## Proteins co-purifying with eGFP-Atg8 from rapamycin-treated Saccharomyces cerevisiae carrying wild-type Ede1

Atg8 is the ubiquitin-like protein that is attached to autophagosome membranes and recruits cargo through receptors carrying Atg8-interacting motifs. Ede1 is an early endocytic scaffold protein that forms condensates at the plasma membrane and is proposed to act as a selective autophagy receptor for them. Yeast expressing GFP-tagged Atg8 were treated with rapamycin, which inhibits TORC1 and induces autophagy, and Atg8 was pulled down with an anti-GFP matrix. The comparison is against an untagged strain processed the same way.

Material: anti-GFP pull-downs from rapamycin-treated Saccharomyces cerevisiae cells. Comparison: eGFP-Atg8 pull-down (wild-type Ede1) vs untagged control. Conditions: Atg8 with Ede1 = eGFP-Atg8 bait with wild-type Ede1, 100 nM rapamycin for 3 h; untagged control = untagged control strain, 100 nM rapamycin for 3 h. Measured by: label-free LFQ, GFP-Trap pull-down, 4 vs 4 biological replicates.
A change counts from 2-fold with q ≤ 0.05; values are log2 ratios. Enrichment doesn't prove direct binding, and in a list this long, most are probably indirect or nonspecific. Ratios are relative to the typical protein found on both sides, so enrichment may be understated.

Of 1469 proteins tested, 180 were enriched.

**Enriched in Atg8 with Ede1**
Gene name,Accession,Protein name,Log2 ratio,q
EDE1,P34216,EH domain-containing and endocytosis protein 1,+11.1,4e-08
LTV1,P34078,Protein LTV1,+10.6,5e-09
ATG8,P38182,Autophagy-related protein 8,+10.5,4e-08
YAP1801,P38856,Clathrin coat assembly protein AP180A,+9.2,2e-08
HCR1,Q05775,Eukaryotic translation initiation factor 3 subunit J,+8.0,3e-05
CHC1,P22137,Clathrin heavy chain,+7.4,5e-09
HXT3,P32466,Low-affinity glucose transporter HXT3,+6.1,5e-08
TUS1,Q06412,Rho1 guanine nucleotide exchange factor TUS1,+5.9,1e-07
DNF1,P32660,Phospholipid-transporting ATPase DNF1,+5.5,2e-06
CRN1,Q06440,Coronin-like protein,+5.4,0.0004
CLC1,P17891,Clathrin light chain,+5.2,2e-08
ENP1,P38333,Essential nuclear protein 1,+4.8,4e-06
UTP20,P35194,U3 small nucleolar RNA-associated protein 20,+4.6,8e-05
FAF1,P40546,Protein FAF1,+4.6,1e-06
SDA1,P53313,Protein SDA1,+4.6,2e-06
CEX1,Q12453,Cytoplasmic export protein 1,+4.6,7e-07
PDR12,Q02785,ATP-dependent permease PDR12,+4.5,0.0001
PWP2,P25635,Periodic tryptophan protein 2,+4.3,0.0003
APM1,Q00776,AP-1 complex subunit mu-1-I,+4.3,2e-06
GYP1,Q08484,GTPase-activating protein GYP1,+4.2,5e-06
GAS1,P22146,"1,3-beta-glucanosyltransferase GAS1",+4.1,3e-06
UTP4,Q06679,U3 small nucleolar RNA-associated protein 4,+4.1,1e-05
RCL1,Q08096,rRNA processing protein RCL1,+4.1,4e-05
TSR1,Q07381,Ribosome biogenesis protein TSR1,+4.1,3e-06
DIP2,Q12220,U3 small nucleolar RNA-associated protein 12,+4.0,2e-06
UTP21,Q06078,U3 small nucleolar RNA-associated protein 21,+4.0,3e-06
GAS5,Q08193,"1,3-beta-glucanosyltransferase GAS5",+4.0,2e-05
UTP30,P36144,Ribosome biogenesis protein UTP30,+4.0,0.0002
BBC1,P47068,Myosin tail region-interacting protein MTI1,+3.8,3e-07
POM152,P39685,Nucleoporin POM152,+3.8,0.0001
ENT1,Q12518,Epsin-1,+3.6,4e-05
DIP5,P53388,Dicarboxylic amino acid permease,+3.6,0.005
UTP6,Q02354,U3 small nucleolar RNA-associated protein 6,+3.6,3e-06
PNO1,Q99216,Pre-rRNA-processing protein PNO1,+3.5,0.0001
MRH1,Q12117,Protein MRH1,+3.4,8e-06
PDR5,P33302,Pleiotropic ABC efflux transporter of multiple drugs,+3.4,6e-07
QDR2,P40474,Quinidine resistance protein 2,+3.4,1e-05
GGA2,P38817,ADP-ribosylation factor-binding protein GGA2,+3.3,9e-06
SAS10,Q12136,Something about silencing protein 10,+3.3,2e-07
EMG1,Q06287,Ribosomal RNA small subunit methyltransferase NEP1,+3.2,3e-06
FCF2,Q12035,rRNA-processing protein FCF2,+3.2,2e-06
MYO3,P36006,Myosin-3,+3.0,2e-05
PHO4,P07270,Phosphate system positive regulatory protein PHO4,+3.0,0.003
NCE102,Q12207,Non-classical export protein 2,+3.0,8e-07
RRP9,Q06506,Ribosomal RNA-processing protein 9,+2.8,6e-07
PRK1,P40494,Actin-regulating kinase PRK1,+2.8,6e-05
AKL1,P38080,Serine/threonine-protein kinase AKL1,+2.8,4e-08
RSN1,Q03516,Uncharacterized protein RSN1,+2.8,4e-05
NOP14,Q99207,Nucleolar complex protein 14,+2.8,9e-05
RRP7,P25368,Ribosomal RNA-processing protein 7,+2.8,0.0002
ACF4,P47129,Assembly-complementing factor 4,+2.6,0.006
UTP15,Q04305,U3 small nucleolar RNA-associated protein 15,+2.6,0.002
SUR7,P54003,Protein SUR7,+2.6,0.0001
SOF1,P33750,Protein SOF1,+2.6,1e-06
ROK1,P45818,ATP-dependent RNA helicase ROK1,+2.6,3e-05
SYP1,P25623,Suppressor of yeast profilin deletion,+2.5,3e-06
ECM33,P38248,Cell wall protein ECM33,+2.5,4e-05
TIF3,P34167,Eukaryotic translation initiation factor 4B,+2.5,3e-07
PMA1/PMA2,P05030,Plasma membrane ATPase 1,+2.5,6e-07
ATG34,Q12292,Autophagy-related protein 34,+2.4,0.006
SNQ2,P32568,Protein SNQ2,+2.4,0.0008
UTP9,P38882,U3 small nucleolar RNA-associated protein 9,+2.3,1e-05
UTP10,P42945,U3 small nucleolar RNA-associated protein 10,+2.2,3e-06
IMP3,P32899,U3 small nucleolar ribonucleoprotein protein IMP3,+2.2,3e-05
YGR126W,P53274,Uncharacterized protein YGR126W,+2.2,7e-05
AMD1,P15274,AMP deaminase,+2.2,0.002
NAN1,Q02931,NET1-associated nuclear protein 1,+2.1,2e-05
TOH1,P46992,"Probable circularly permuted 1,3-beta-glucanase YJL171C",+2.1,0.0004
UTP14,Q04500,U3 small nucleolar RNA-associated protein 14,+2.1,8e-07
UTP18,P40362,U3 small nucleolar RNA-associated protein 18,+2.1,3e-05
TPO2,P53283,Polyamine transporter 2,+2.1,0.0003
UTP8,P53276,U3 small nucleolar RNA-associated protein 8,+2.1,3e-05
JIP4,Q03361,Uncharacterized protein JIP4,+2.1,0.003
NOC4,Q06512,Nucleolar complex protein 4,+2.0,0.0003
IMP4,P53941,U3 small nucleolar ribonucleoprotein protein IMP4,+2.0,2e-05
UTP13,Q05946,U3 small nucleolar RNA-associated protein 13,+2.0,9e-06
ENA5/ENA2/ENA1,Q12691,Sodium/potassium exporting P-type ATPase 5,+1.9,0.0008
RPS5,P26783,Small ribosomal subunit protein uS7,+1.9,1e-05
SLA2,P33338,Protein SLA2,+1.9,3e-06
YRO2,P38079,Protein YRO2,+1.9,0.0001
YNL058C,P53947,Vacuolar membrane protein YNL058C,+1.9,3e-05
UTP7,P40055,U3 small nucleolar RNA-associated protein 7,+1.9,2e-06
ZRC1,P20107,Vacuolar zinc transporter ZRC1,+1.9,3e-05
KRE33,P53914,RNA cytidine acetyltransferase,+1.8,6e-07
PHO84,P25297,Inorganic phosphate transporter PHO84,+1.8,0.0003
MNN11,P46985,"Probable alpha-1,6-mannosyltransferase MNN11",+1.8,0.01
APE1,P14904,Vacuolar aminopeptidase 1,+1.8,0.002
APL3,P38065,AP-2 complex subunit alpha,+1.8,0.006
ASK10,P48361,Activator of SKN7 protein 10,+1.8,0.0005
BMS1,Q08965,Ribosome biogenesis protein BMS1,+1.8,1e-05
STE12,P13574,Protein STE12,+1.8,3e-05
KTR3,P38130,Probable mannosyltransferase KTR3,+1.8,0.0009
CHO2,P05374,Phosphatidylethanolamine N-methyltransferase,+1.8,0.002
RHO5,P53879,GTP-binding protein RHO5,+1.7,0.0009
GTS1,P40956,Protein GTS1,+1.7,4e-05
ENP2,P48234,Ribosome biogenesis protein ENP2,+1.7,7e-05
YCP4,P25349,Flavoprotein-like protein YCP4,+1.7,0.0002
YGR283C,P53336,Putative methyltransferase YGR283C,+1.7,0.005
UTP5,Q04177,U3 small nucleolar RNA-associated protein 5,+1.7,0.0003
MPP10,P47083,U3 small nucleolar RNA-associated protein MPP10,+1.7,3e-06
UTP22,P53254,U3 small nucleolar RNA-associated protein 22,+1.7,1e-05
PLB1,P39105,Lysophospholipase 1,+1.6,0.03
SAC6,P32599,Fimbrin,+1.6,0.0002
SLX9,P53251,Ribosome biogenesis protein SLX9,+1.6,0.0006
SEC9,P40357,Protein transport protein SEC9,+1.6,1e-05
ALA1,P40825,"Alanine--tRNA ligase, mitochondrial",+1.5,0.02
PTM1,P32857,Membrane protein PTM1,+1.5,0.008
PST1,Q12355,Cell wall mannoprotein PST1,+1.5,0.009
RIO1,Q12196,Serine/threonine-protein kinase RIO1,+1.5,0.04
TCB3,Q03640,Tricalbin-3,+1.5,2e-05
SAE2,P46946,DNA endonuclease SAE2,+1.5,0.009
RPS25A/RPS25B,Q3E792,Small ribosomal subunit protein eS25A,+1.5,0.004
NOB1,Q08444,20S-pre-rRNA D-site endonuclease NOB1,+1.5,0.002
BFR2,Q06631,Protein BFR2,+1.5,1e-05
SPT2,P06843,Protein SPT2,+1.5,0.01
IST2,P38250,Increased sodium tolerance protein 2,+1.5,8e-05
FKS1,P38631,"1,3-beta-glucan synthase component FKS1",+1.4,8e-05
YSP2,Q06681,Membrane-anchored lipid-binding protein YSP2,+1.4,0.007
GET3,Q12154,ATPase GET3,+1.4,0.008
NOP15,P53927,Ribosome biogenesis protein 15,+1.4,0.0004
SPO14,P36126,Phospholipase D1,+1.4,0.02
GPC1,P48236,Glycerophosphocholine acyltransferase 1,+1.4,0.0009
OSH6/OSH7,Q02201,Oxysterol-binding protein homolog 6,+1.3,0.02
SKG6,P32900,Protein SKG6,+1.3,9e-05
STB3,Q12427,Protein STB3,+1.3,0.02
YCR043C,P25361,Uncharacterized protein YCR043C,+1.3,0.002
ATG1,P53104,Serine/threonine-protein kinase ATG1,+1.3,0.0009
DBP3,P20447,ATP-dependent RNA helicase DBP3,+1.2,0.001
ESC2,Q06340,Protein ESC2,+1.2,0.003
VPH1,P32563,"V-type proton ATPase subunit a, vacuolar isoform",+1.2,0.0001
KRR1,P25586,KRR1 small subunit processome component,+1.2,0.0002
LCP5,P40079,U3 small nucleolar ribonucleoprotein protein LCP5,+1.2,0.002
RRP5,Q05022,rRNA biogenesis protein RRP5,+1.2,9e-06
YCK1,P23291,Casein kinase I homolog 1,+1.2,0.01
YTA7,P40340,ATPase histone chaperone YTA7,+1.2,0.005
NCL1,P38205,Multisite-specific tRNA:(cytosine-C(5))-methyltransferase,+1.1,0.003
WWM1,P43582,WW domain-containing protein WWM1,+1.1,0.006
MAK21,Q12176,Ribosome biogenesis protein MAK21,+1.1,0.006
VMA4,P22203,V-type proton ATPase subunit E,+1.1,0.01
ZRG8,P40021,Zinc-regulated protein 8,+1.1,0.002
ABF2,Q02486,"ARS-binding factor 2, mitochondrial",+1.1,0.02
NOP58,Q12499,Nucleolar protein 58,+1.1,0.001
PHB1,P40961,Prohibitin-1,+1.1,0.002
BYE1,P36106,Transcription factor BYE1,+1.1,0.01
PMT4,P46971,Dolichyl-phosphate-mannose--protein mannosyltransferase 4,+1.0,0.02
YHR097C,P38809,Uncharacterized protein YHR097C,+1.0,0.0004
SNU13,P39990,13 kDa ribonucleoprotein-associated protein,+1.0,0.001
OSH3,P38713,Oxysterol-binding protein homolog 3,+1.0,0.01
SLU7,Q02775,Pre-mRNA-splicing factor SLU7,+1.0,0.03
PRE2,P30656,Proteasome subunit beta type-5,+1.0,0.01

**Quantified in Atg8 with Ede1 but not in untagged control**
Gene,Protein id,Protein,Replicates detected
END3,P39013,Actin cytoskeleton-regulatory complex protein END3,4/4
ENT2,Q05785,Epsin-2,4/4
CTR1,P49573,Copper transport protein CTR1,4/4
AMS1,P22855,Alpha-mannosidase,4/4
APS1,P35181,AP-1 complex subunit sigma-1,4/4
HXT1,P32465,Low-affinity glucose transporter HXT1,4/4
LEM3,P42838,Phospholipid-transporting ATPase accessory subunit LEM3,4/4
VTC1,P40046,Vacuolar transporter chaperone complex subunit 1,4/4
NUP53,Q03790,Nucleoporin NUP53,4/4
MEP2,P41948,Ammonium transporter MEP2,4/4
FLC1,Q08967,Flavin carrier protein 1,4/4
FLC2,P39719,Flavin carrier protein 2,4/4
BUD21,Q08492,U3 small nucleolar RNA-associated protein 16,4/4
FRE1,P32791,Ferric/cupric reductase transmembrane component 1,4/4
POM34,Q12445,Nucleoporin POM34,4/4
FLC3,P53121,Putative flavin carrier protein 3,4/4
APL2,P36000,AP-1 complex subunit beta-1,4/4
APM2,P38700,Adaptin medium chain homolog APM2,4/4
FCF1,Q05498,rRNA-processing protein FCF1,4/4
ARC40,P38328,Actin-related protein 2/3 complex subunit 1,4/4
RAS2,P01120,Ras-like protein 2,4/4
ERG9,P29704,Squalene synthase ERG9,4/4
ATG5,Q12380,Autophagy protein 5,4/4
SKN1,P33336,Beta-glucan synthesis-associated protein SKN1,4/4
HEM4,P06174,Uroporphyrinogen-III synthase,4/4
JIP5,Q06214,WD repeat-containing protein JIP5,4/4
YLR179C,Q06252,Uncharacterized protein YLR179C,4/4
DYS1,P38791,Deoxyhypusine synthase,4/4
UBP7,P40453,Ubiquitin carboxyl-terminal hydrolase 7,4/4
RAD4,P14736,DNA repair protein RAD4,4/4

Ede1 is the most strongly enriched partner, ahead of Atg8 itself, and is accompanied by endocytic coat and actin-patch proteins such as AP180A, clathrin heavy and light chains, coronin, End3, epsin-2 and the Arp2/3 subunit Arc40. A group of small-subunit ribosome-biogenesis factors (U3 snoRNP/UTP proteins, Ltv1, Enp1, Tsr1) is also enriched and may reflect bait-associated material unrelated to Ede1.